## Oryza sativa LOC_Os03g25140 peptidylprolyl isomerase

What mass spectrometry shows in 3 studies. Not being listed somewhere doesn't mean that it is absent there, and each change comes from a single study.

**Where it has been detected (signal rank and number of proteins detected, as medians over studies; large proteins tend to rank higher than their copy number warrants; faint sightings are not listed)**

leaf; #1900 of 4500 (2 studies, 1800 to 2100)
shoot (Oryza sativa with Rhizoctonia solani); #2300 of 4300 (1 study)
shoot; #2300 of 4300 (1 study)